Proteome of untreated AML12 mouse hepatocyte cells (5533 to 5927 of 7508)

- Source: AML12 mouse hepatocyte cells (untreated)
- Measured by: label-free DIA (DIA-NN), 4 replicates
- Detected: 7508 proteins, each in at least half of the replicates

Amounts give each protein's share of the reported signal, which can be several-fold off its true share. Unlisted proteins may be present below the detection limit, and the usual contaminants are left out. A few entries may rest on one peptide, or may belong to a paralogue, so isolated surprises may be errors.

symbol,protein_id,share (ppm)
Ddhd2,Q80Y98,12
Pacs1,Q8K212,12
Eloa,Q8CB77,12
Sccpdh,Q8R127,12
Pdpk1,Q9Z2A0,12
Gmeb2,P58929,12
Tfe3/Tfeb,Q64092,12
Fam110a,Q8R184,12
Fars2,Q99M01,12
Ttpal,Q9D3D0,12
Fbxw8,Q8BIA4,12
Leng1,Q9DB98,12
Sdc4,O35988,12
Ppp1r2,Q9DCL8,12
Slc30a9,Q5IRJ6,12
Bltp3b,A2RSJ4,12
Arhgef40,Q3UPH7,12
Fam135a,Q6NS59,12
Tfb2m,Q3TL26,12
Rb1cc1,Q9ESK9,12
Zyg11b,Q3UFS0,12
Fgf1,P61148,12
Rbm12b2/Rbm12b1,Q66JV4,12
Camsap1,A2AHC3,12
Pip5k1a,P70182,12
Mthfr,Q9WU20,12
Nr2c2ap,Q3TV70,12
Tmem144,Q8VEH0,12
Dock4,P59764,12
Notch2,O35516,12
Mlph,Q91V27,12
Pi4kb,Q8BKC8,12
Gtpbp6,Q3U6U5,12
Setd6,Q9CWY3,12
Atp11c,Q9QZW0,12
Bet1,O35623,12
Erlec1,Q8VEH8,12
Agt,P11859,12
Lipe,P54310,12
Mme,Q61391,12
Cln5,Q3UMW8,12
Zfyve1,Q810J8,12
Csnk1g3,Q8C4X2,12
Gstt2,Q61133,12
Cnot6,Q8K3P5,12
Atp13a3,Q5XF89,12
Zmym2,Q9CU65,12
Smcr8,Q3UMB5,12
Btrc/Fbxw11,Q3ULA2,12
Diaph3,Q9Z207,12
Garnl3,Q3V0G7,12
Sfswap,Q3USH5,12
Pole2,O54956,12
Wdr76,A6PWY4,12
Alg3,Q8K2A8,12
Znf48,Q3US17,12
Faah,O08914,12
Nav1,Q8CH77,12
Clec1b,Q9JL99,12
Pip4p1,Q3TWL2,12
Bub1,O08901,12
Nr2f6,P43136,12
Tent4b,Q68ED3,12
Mtcl1,Q3UHU5,12
Q91WD4,Q91WD4,12
Ambra1,A2AH22,12
Tasor,Q69ZR9,11
Deptor,Q570Y9,11
Kif16b/Kif1c/Kif13a,B1AVY7,11
Tprn,A2AI08,11
Trnau1ap,Q80VC6,11
Dnajb2,Q9QYI5,11
Plxnb1,Q8CJH3,11
Pitpnm1,O35954,11
Fpgs,P48760,11
Nemp1,Q6ZQE4,11
Prr11,Q8BHE0,11
Mcur1,Q9CXD6,11
Ift140,E9PY46,11
Anapc16,Q9CPV2,11
Shfl,Q8CAK3,11
Ank2/Afg3l2,Q8C8R3,11
Tlk1,Q8C0V0,11
Nbea/Lrba,Q9EPN1,11
Atp11a,P98197,11
Ggact,Q923B0,11
Klf5,Q9Z0Z7,11
Lurap1l,Q8K2P1,11
Trio,Q0KL02,11
Ctxnd2,A0A1B0GQX3,11
Shisa4,Q8CA71,11
Ap3s2,Q8BSZ2,11
Mitd1,Q8VDV8,11
Hspg2,Q05793,11
Lsm1,Q8VC85,11
Relb,Q04863,11
Bnip3l,Q9Z2F7,11
Tinagl1,Q99JR5,11
Sh2b1,Q91ZM2,11
Ube2v2,Q9D2M8,11
Ankrd46,Q8BTZ5,11
Coro1a,O89053,11
Tapbpl,Q8VD31,11
Bin3,Q9JI08,11
Orc3,Q9JK30,11
Nr2c2,P49117,11
Dffa,O54786,11
Apbb2,Q9DBR4,11
Drosha,Q5HZJ0,11
Vip,P32648,11
Polr3g,Q6NXY9,11
Snx8,Q8CFD4,11
Psmg4,P0C7N9,11
Gpcpd1,Q8C0L9,11
Hint2,Q9D0S9,11
Rnft1,Q9DCN7,11
Hyal2,O35632,11
Aspdh,Q9DCQ2,11
Prmt9,Q3U3W5,11
Camsap2,Q8C1B1,11
Bcr,Q6PAJ1,11
Gtf2h2,Q9JIB4,11
Slc35a1,Q61420,11
Zfand3,Q497H0,11
Ptcd1,Q8C2E4,11
S100a16,Q9D708,11
Acp2,P24638,11
Ptpn14,Q62130,11
B3gnt3,Q5JCS9,11
Med27,Q9DB40,11
Tpk1,Q9R0M5,11
Cdk13,Q69ZA1,11
Leng8,Q8CBY3,11
Stxbp5,Q8K400,11
Tnrc6a,Q3UHK8,11
Gramd1b,Q80TI0,11
Hmces,Q8R1M0,11
Pomt2,Q8BGQ4,11
Zmynd11,Q8R5C8,11
Sphk2,Q9JIA7,11
Lrrc1,Q80VQ1,11
Gemin7,Q9CWY4,11
Pip5k1c/Pip5k1b/Pip5k1a,O70161,11
Fbxl19,Q6PB97,11
Slc44a2,Q8BY89,11
Bbs7,Q8K2G4,11
Mtf2,Q02395,11
Lipt2,Q9D009,11
Nxn,P97346,11
Pole4,Q9CQ36,11
Kif3b,Q61771,11
Tbc1d4,Q8BYJ6,11
Ube3b,Q9ES34,11
Mfsd3,Q5U419,11
Actr8,Q8R2S9,11
Pptc7,Q6NVE9,11
Sec14l1,A8Y5H7,11
Bcor,Q8CGN4,11
Nsrp1,Q5NCR9,11
Mtif3,Q9CZD5,11
Ctdsp1,P58466,11
Rxrb,P28704,11
Rce1,P57791,11
Klhl13,Q80TF4,11
Dapk1,Q80YE7,11
Bmp1,P98063,11
Jund,P15066,11
Alg11,Q3TZM9,11
Kat5,Q8CHK4,11
Scfd2,Q8BTY8,11
Sergef,Q80YD6,11
Alg13,Q9D8C3,11
Arrdc1,Q99KN1,11
Pop5,Q9DB28,11
Cyp2b10,P12791,11
Rhou,Q9EQT3,11
Rtf2,Q99K95,11
Ino80b,Q99PT3,11
Flcn,Q8QZS3,11
Lrrc8c,Q8R502,11
Rigi,Q6Q899,11
Cbll1,Q9JIY2,11
R3hdm2,Q80TM6,11
Ces1e,Q64176,11
Grk6,O70293,11
Dennd5b,A2RSQ0,11
Bud13,Q8R149,11
Rufy3,Q9D394,11
Kat8,Q9D1P2,11
Nr2f2,P43135,11
Tuft1,O08970,11
Pan3,Q640Q5,11
Mtfp1,Q9CRB8,11
Ccdc68,Q8BVC4,11
Prkcz/Prkci,Q02956,11
Trub1,Q8C0D0,11
Rere,Q80TZ9,11
Ocrl,Q6NVF0,11
Nfib/Nfia,P97863,11
Enpp5,Q9EQG7,11
Msrb3,Q8BU85,11
Snx18,Q91ZR2,11
Lrch1,P62046,11
Kdm6a,O70546,11
Pnisr,A2AJT4,11
Ncoa7,Q6DFV7,11
Gtpbp8,Q9CY28,11
Sh3bp1,P55194,11
Mef2a/Mef2d,Q60929,11
Eola1,Q9D1F3,11
Rmnd1,Q8CI78,11
Notch1,Q01705,11
Med8,Q9D7W5,11
Dlg3,P70175,11
Pipox,Q9D826,11
Angel2,Q8K1C0,11
Stard5,Q9EPQ7,11
Fam118a,Q91YN1,11
Pex6,Q99LC9,11
Pusl1,A2ADA5,11
Gemin6,Q9CX53,11
Cmpk2,Q3U5Q7,11
Msantd2,Q6NZR2,11
Fnip1,Q68FD7,11
Mcrs1,Q99L90,11
Yeats4,Q9CR11,11
Slc20a1,Q61609,11
Itpk1,Q8BYN3,11
Sh3bgrl2,Q8BG73,11
Adck1,Q9D0L4,11
Rnf141,Q99MB7,11
Kiaa1671,Q8BRV5,11
Tnfrsf22,Q9ER62,11
Anks3,Q9CZK6,11
Smug1,Q6P5C5,11
Znf280c,Q6P3Y5,11
Plek2,Q9WV52,10
Epha7,Q61772,10
Cdc42ep5,Q9Z0X0,10
Pdk3,Q922H2,10
Inpp5a,Q7TNC9,10
Phaf1,Q922R1,10
Ift81,O35594,10
Arhgap10,Q6Y5D8,10
Calcoco1,Q8CGU1,10
Myo1g/Myo1d,Q5SUA5,10
Mfsd1,Q9DC37,10
Scarb1,Q61009,10
Apbb1ip,Q8R5A3,10
Lrrc14,Q8VC16,10
Fpgt,G5E8F4,10
Gigyf1,Q99MR1,10
Uimc1,Q5U5Q9,10
Naip2,Q9QUK4,10
Nars2,Q8BGV0,10
Rcc1l,Q9CYF5,10
Pgap1,Q3UUQ7,10
Rnf220,Q6PDX6,10
D8Ertd738e,Q8R1F0,10
Osgepl1,Q6PEB4,10
Agrn,A2ASQ1,10
Cdc42ep2,Q8JZX9,10
Rabgap1l,A6H6A9,10
Znf800,Q0VEE6,10
Hnf1a,P22361,10
Sapcd2,Q9D818,10
Casp7,P97864,10
Jak2,Q62120,10
Atg101,Q9D8Z6,10
Arl6,O88848,10
Pfn3,Q9DAD6,10
Rcbtb2,Q99LJ7,10
Dock5,B2RY04,10
Wdfy3,Q6VNB8,10
Sptb/Sptbn1,P15508,10
Snx25,Q3ZT31,10
Cenpa,O35216,10
Smtnl2,Q8CI12,10
Pik3cb,Q8BTI9,10
R3hcc1l,Q8BJM3,10
Usp36,B1AQJ2,10
Tecpr1,Q80VP0,10
Keg1,Q9DCY0,10
Large1,Q9Z1M7,10
Pde6d,O55057,10
Apex2,Q68G58,10
Sco1,Q5SUC9,10
Mapk8ip3,Q9ESN9,10
Twnk,Q8CIW5,10
Acnat1/Acnat2,A2AKK5,10
Nuf2,Q99P69,10
Ggnbp2,Q5SV77,10
Q91Z58,Q91Z58,10
Pear1,Q8VIK5,10
Nsl1,Q8K305,10
Ing4,Q8C0D7,10
Trim16,Q99PP9,10
Yod1,Q8CB27,10
Q8C3W1,Q8C3W1,10
Klra1,P20937,10
Slc25a40,Q8BGP6,10
Nde1/Ndel1,Q9CZA6,10
Tex2,Q6ZPJ0,10
Med10,Q9CXU0,10
Gtpbp10,Q8K013,10
Orai1,Q8BWG9,10
Mrpl33,Q9CQP0,10
Pex11b,Q9Z210,10
Sfxn2,Q925N2,10
Spen,Q62504,10
Tyw5,A2RSX7,10
Lrrc8a,Q80WG5,10
Yaf2,Q99LW6,10
Q922M7,Q922M7,10
Wwp2,Q9DBH0,10
B9d1,Q9R1S0,10
Tusc3,Q8BTV1,10
Ccbe1,Q3MI99,10
Phkb,Q7TSH2,10
Dpp8,Q80YA7,10
Ube2j2,Q6P073,10
Slc6a9,P28571,10
Ccnc,Q62447,10
Rasa3,Q60790,10
Trmt11,Q9CWH5,10
Cd84,Q18PI6,10
Pald1,P70261,10
Rbfa,Q6P3B9,10
Top3a/Top3b,O70157,10
Trim26,Q99PN3,10
Hira,Q61666,10
Rreb1,Q3UH06,10
Cand2,Q6ZQ73,10
Gpr89,Q8BS95,10
Abca17/Abca3,E9PX95,10
Aagab,Q8R2R3,10
Ndor1,A2AI05,10
Fibp,Q9JI19,10
Alg12,Q8VDB2,10
Rabepk,Q8VCH5,10
Coa6,Q8BGD8,10
Gpatch8,A2A6A1,10
Phkg2,Q9DB30,10
Nr3c1,P06537,10
Fem1b,Q9Z2G0,10
Alg6,Q3TAE8,10
Aar2,Q9D2V5,10
Tmem62,Q8BXJ9,10
Fndc3c1,Q6DFV6,10
Actr5,Q80US4,10
Hmgn1,P18608,9.9
Fhip1b,Q3U2I3,9.9
Heatr5a,Q5PRF0,9.9
Rilp,Q5ND29,9.9
Nprl3,Q8VIJ8,9.9
Scyl3,Q9DBQ7,9.9
Rybp,Q8CCI5,9.9
Osbpl1a,Q91XL9,9.9
Ndufa1,O35683,9.9
Tox/Tox4,Q66JW3,9.9
Atf7ip,Q7TT18,9.9
Pnpla8,Q8K1N1,9.9
Poc1a,Q8JZX3,9.9
Ifi202,Q9R002,9.9
Uqcr11,Q9CPX8,9.9
B9d2,Q3UK10,9.9
Fbxo21,Q8VDH1,9.9
Mical3,Q8CJ19,9.9
Thyn1,Q91YJ3,9.9
Laptm4a,Q60961,9.9
Gtf2h1,Q9DBA9,9.9
Prkag2,Q91WG5,9.9
Fgfr4,Q03142,9.8
Txlng,Q8BHN1,9.8
Smg7,Q5RJH6,9.8
Cic,Q924A2,9.8
Scd1,P13516,9.8
Bicd1/Bicd2,Q8BR07,9.8
Ska3,Q8C263,9.8
Mttp,O08601,9.8
Dennd6a,Q8BH65,9.8
Cttnbp2nl,Q99LJ0,9.8
Terf2ip,Q91VL8,9.8
Grm1,P97772,9.8
Brd8,Q8R3B7,9.8
Tbp,P29037,9.8
Rasa2,P58069,9.8
Rbis,Q0VG62,9.8
Stk17b,Q8BG48,9.7
Smyd3,Q9CWR2,9.7
Nudt12,Q9DCN1,9.7
Ttc39a,A2ACP1,9.7
Mtmr14,Q8VEL2,9.7
Lsm11,Q8BUV6,9.7
Daglb,Q91WC9,9.7